Calcium uptake protein 1, mitochondrial (Micu1), Rattus norvegicus

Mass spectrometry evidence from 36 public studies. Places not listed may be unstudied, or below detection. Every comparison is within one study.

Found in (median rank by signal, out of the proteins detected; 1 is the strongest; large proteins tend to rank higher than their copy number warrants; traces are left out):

• brain — no. 1700 of 6100 (2 studies, 1600 to 1800)
• medial prefrontal cortex — no. 1500 of 4500 (1 study)
• left ventricle — no. 1900 of 5400 (1 study)
• R28 cells — no. 1700 of 4200 (1 study)
• INS-1E cells — no. 2700 of 10000 (1 study)
• lateral septum — no. 1800 of 3800 (1 study)
• hippocampus — no. 2100 of 5200 (6 studies, 1600 to 2900)
• right ventricle — no. 2200 of 5300 (1 study)
• neurointermediate lobe of pituitary — no. 2600 of 7400 (2 studies, 2200 to 3100)
• spinal cord — no. 2300 of 5500 (4 studies, 1600 to 3600)
• cardiomyocytes — no. 2500 of 5500 (1 study)
• nucleus accumbens — no. 2600 of 5900 (2 studies, 1400 to 3900)
• cerebral cortex — no. 2200 of 3900 (1 study)
• right atrium — no. 2700 of 5700 (1 study)
• left atrium — no. 2700 of 5600 (1 study)
• INS-1 cells — no. 2600 of 5000 (1 study)
• cortical neurons — no. 2500 of 4700 (1 study)
• heart — no. 2900 of 5700 (2 studies, 2700 to 3100)
• frontal cortex — no. 3100 of 5800 (2 studies, 2200 to 3900)
• bone marrow mesenchymal stromal cells — no. 3500 of 7300 (1 study)
• medial amygdala — no. 2800 of 4500 (1 study)
• atrial cardiomyocytes — no. 3000 of 4400 (1 study)
• cerebellum molecular layer — no. 3400 of 5100 (1 study)
• cerebellar white matter — no. 3400 of 4900 (1 study)
• glomerulus — no. 3800 of 6200 (1 study)
• NR8383 cells — no. 3900 of 6000 (1 study)
• kidney — no. 4800 of 7600 (2 studies, 4600 to 4900)

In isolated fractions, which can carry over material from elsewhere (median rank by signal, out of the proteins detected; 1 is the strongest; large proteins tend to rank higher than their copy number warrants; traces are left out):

• INS-1E cells, nucleus — no. 810 of 9300 (1 study)
• INS-1E cells, membranes — no. 1800 of 9300 (1 study)

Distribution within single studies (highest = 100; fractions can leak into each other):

• fractions of INS-1E cells: nucleus 100, membranes 23, whole 14

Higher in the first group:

• angiotumoroid (tumor cells plus microvascular fragments) vs microvascular fragment spheroid — angiotumoroids of primary rat breast tumor cells co-cultured with adipose-derived microvascular fragments in low-attachment culture vs spheroids of rat adipose-derived microvascular fragments grown in low-attachment culture — 1.7x (n=4)

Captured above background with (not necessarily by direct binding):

• UV crosslinking vs no UV, after pacSph labelling — streptavidin pull-downs of pacSph-labelled sphingolipid-protein complexes from Sgpl1-knockout rat Ins1E cells — 3.1x (n=4, technical repeats)

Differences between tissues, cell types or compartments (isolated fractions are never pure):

• nucleus vs total lysate — Rattus norvegicus INS-1E cells — 7.1x higher (n=3)
• left atrium vs left ventricle — heart tissue of rats — 2.3x lower (n=3)